**CRISPLD2 – Cysteine-rich secretory protein LCCL domain-containing 2, Homo sapiens**

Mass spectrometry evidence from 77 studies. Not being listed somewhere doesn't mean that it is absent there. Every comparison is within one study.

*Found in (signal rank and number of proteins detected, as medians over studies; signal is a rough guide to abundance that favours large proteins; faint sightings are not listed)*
semen	rank 140 of 780 (1 study)
amnion	rank 460 of 2100 (1 study)
blood neutrophils	rank 1100 of 3500 (10 studies, middle half 690 to 1400)
midbrain organoids	rank 1600 of 6300 (1 study)
temporal artery	rank 1400 of 4200 (1 study)
neutrophils	rank 1200 of 3100 (4 studies, 390 to 1400)
osteoblasts	rank 1900 of 7100 (1 study)
lentoid bodies	rank 2300 of 8700 (1 study)
sperm	rank 1700 of 4000 (5 studies, 1100 to 2700)
stratum corneum	rank 1700 of 3500 (1 study)
uterine fluid	rank 1400 of 2400 (1 study)
iPSC-derived cardioids	rank 2000 of 4600 (1 study)
skin	rank 2200 of 5200 (3 studies, 1400 to 2200)
colon	rank 2600 of 4800 (1 study)
RCC4 cells	rank 3000 of 6300 (1 study)
occipital artery	rank 2600 of 4200 (1 study)
placenta barrier model	rank 3500 of 7000 (1 study)
liver spheroids	rank 3400 of 5900 (1 study)
proximal tubular epithelial cells	rank 3600 of 6400 (1 study)
choroid plexus organoids	rank 3800 of 6300 (1 study)
IMR-90 cells	rank 4200 of 7500 (1 study)
cholangiocytes	rank 4200 of 7500 (1 study)
gingival fibroblasts (Homo sapiens with Human alphaherpesvirus 1)	rank 3600 of 5200 (1 study)
pancreatic tumor	rank 4600 of 8200 (2 studies, 4100 to 5200)
MDA-MB-231 cells	rank 4500 of 7900 (2 studies, 3800 to 5200)
NCI-H660 cells	rank 5000 of 9500 (1 study)
organotypic epidermis	rank 4500 of 6700 (1 study)
mesenchymal stem cells	rank 4500 of 6800 (1 study)
thoracic aorta	rank 4600 of 6800 (1 study)
kidney tubular epithelial cells	rank 6000 of 9200 (1 study)

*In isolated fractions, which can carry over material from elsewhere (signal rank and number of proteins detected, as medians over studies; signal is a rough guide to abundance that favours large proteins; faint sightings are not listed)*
J82 cells, extracellular matrix	rank 74 of 430 (1 study)
amniotic mesenchymal stem cells, culture medium	rank 110 of 970 (1 study)
seminal plasma, extracellular vesicles	rank 120 of 720 (1 study)
MIA PaCa-2 cells, culture medium	rank 270 of 2500 (3 studies, 230 to 720)
UM-UC-3 cells, extracellular matrix	rank 180 of 650 (1 study)
pancreatic cancer cell lines, culture medium	rank 470 of 4100 (1 study)
amniotic epithelial cells, culture medium	rank 240 of 890 (1 study)
blood plasma, depleted of abundant proteins	rank 490 of 2200 (1 study)
pancreatic stellate cells, culture medium	rank 610 of 2100 (1 study)
cancer-associated fibroblasts, culture medium	rank 920 of 4100 (1 study)
colorectal cancer organoids, culture medium	rank 980 of 3700 (1 study)

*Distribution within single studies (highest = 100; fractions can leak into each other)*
HCC1187 cells 100, BT-549 cells 58, HCC1954 cells 42, HCC1937 cells 36, down to LCC2 cells 13
BT-549 cells 100, MDA-MB-468 cells 70, MDA-MB-231 cells 61, HCC1937 cells 61, down to HCC2157 cells 38
pancreatic cancer cell lines culture medium 100, cancer-associated fibroblasts culture medium 47, lung cancer cell lines culture medium 31, colorectal cancer cell lines culture medium 30

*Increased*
CHIR99021 plus IFN-gamma vs untreated [concentrated conditioned medium of human bone marrow-derived multipotent stromal cells cultured in serum-free medium]: 2.4-fold (n=4)
CHIR99021 plus IFN-gamma vs IFN-gamma alone [concentrated conditioned medium of human bone marrow-derived multipotent stromal cells cultured in serum-free medium]: 2.1-fold (n=4)
1% O2 for 24 h then 24 h normoxia vs healthy normoxia [choroid plexus organoids grown from a human stem cell line]: 2-fold (n=9)
conversion into adipocyte-like cells vs non-converted fibroblasts [normal human dermal fibroblasts cultured in vitro]: 3.6-fold (n=6)
embryoid body differentiation vs undifferentiated stem cells [embryoid bodies differentiated from human H9 embryonic stem cells vs human H9 embryonic stem cells]: 1.9-fold (n=3)
MG132 (from 2 h after infection) vs no MG132, in vaccinia virus infection at 12 h [human HFFF-TERT fibroblasts]: 2.2-fold (n=3)
10 mM FAC with copper vs untreated [human Huh7 hepatoma cells]: 1.5-fold (n=4)
DMAG-17 (3 days) vs untreated [proliferative early-passage human IMR90 lung fibroblasts]: 2-fold (n=3)
10 nM R1881 vs ethanol vehicle [human LNCaP cells grown in charcoal-stripped serum medium]: quantified only in R1881 (n=3)
25% cell-free amniotic fluid vs serum-free medium alone [human LX2 hepatic stellate cells]: 2.6-fold (n=3)
RMC-7977 (168 h) vs DMSO [human PANC-1 pancreatic cancer cells]: 2.4-fold (n=3)
crenolanib vs PDGFB [conditioned medium of human pancreatic stellate cells]: 1.7-fold (n=3)
2 days after wounding vs 1 day after wounding [full-thickness skin biopsies from leg wounds of healthy older adults]: 1.7-fold (n=14)
abrocitinib 4 weeks vs before treatment, lesional skin [skin tape strips from adults with moderate-to-severe atopic dermatitis, abrocitinib arm]: 1.9-fold (n=11)
MZ1-resistant vs parental [human SUM159 breast cancer cells]: 8.6-fold (n=4)

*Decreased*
chronic granulomatous disease vs healthy [purified blood neutrophil granulocytes from humans]: 2.9-fold (n=5)
triple-negative breast tumor vs matched adjacent non-tumor tissue [surgically resected breast tissue from patients with triple-negative breast cancer]: 2.2-fold (n=9)
replicative senescent vs proliferative [NP-40-insoluble fraction of human IMR90 lung fibroblasts]: 1.8-fold (n=4)
replicative senescent vs proliferative, both ATP-supplemented [NP-40-insoluble fraction of human IMR90 lung fibroblasts]: 1.8-fold (n=4)
replicative senescent vs proliferative, both ATP-supplemented [NP-40-soluble fraction of human IMR90 lung fibroblasts]: 3-fold (n=4)
replicative senescent vs proliferative [total lysate of human IMR90 lung fibroblasts]: 2.4-fold (n=4)
serum starvation (0.01% FBS, 1 day) vs complete medium [proliferative early-passage human IMR90 lung fibroblasts]: 1.8-fold (n=3)
hydrogen peroxide (2 h, lysed 24 h later) vs untreated [proliferative early-passage human IMR90 lung fibroblasts]: quantified only in untreated (n=3)
replicative senescence vs proliferative cells [human IMR90 lung fibroblasts]: 2.1-fold (n=4)
replicative senescence vs proliferative [human IMR90 lung fibroblasts]: 1.6-fold (n=4)
replicative senescence vs proliferative, both treated with 8 uM Bortezomib for 4 h [human IMR90 lung fibroblasts]: 1.5-fold (n=4)
A-83-01 vs no inhibitor, both with TGFb [human LX2 hepatic stellate cells]: 2.1-fold (n=3)
WEHI-092 (6 h) vs DMSO [human MDA-MB-231 breast cancer cells]: quantified only in control 6 h (n=5)
MMP15 siRNA vs control siRNA [conditioned medium of human MIA PaCa-2 cells]: 2.1-fold (n=3)
extracellular ORF8 (12 h) vs mock [human monocyte-derived M1 macrophages (M-CSF differentiated, then LPS and IFN-γ for 2 days)]: 2.2-fold (n=3)
12 h after enzymatic dissociation vs undissociated monolayer [human induced pluripotent stem cell-derived retinal pigment epithelium monolayers]: 1.5-fold (n=3)
48 h after enzymatic dissociation vs undissociated monolayer [human induced pluripotent stem cell-derived retinal pigment epithelium monolayers]: 1.6-fold (n=3)
2% DMSO vs N2B27 medium without DMSO [human naive pluripotent stem cells differentiated in 2D culture toward trophectoderm]: 2.1-fold

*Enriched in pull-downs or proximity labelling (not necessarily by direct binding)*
Flag-VHL pull-down vs control pull-down [anti-FLAG pull-downs from human RCC4 cells]: 3.9-fold (n=3)

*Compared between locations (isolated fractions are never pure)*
CAF secretome vs colorectal cancer cell secretome [Homo sapiens culture medium]: 1.6-fold higher (n=9)
subacromial bursa vs supraspinatus tendon [Homo sapiens]: 3-fold lower (n=7)
extracellular vesicles vs whole cell lysate [Homo sapiens trophectoderm stem cells]: quantified only in EVs (n=6)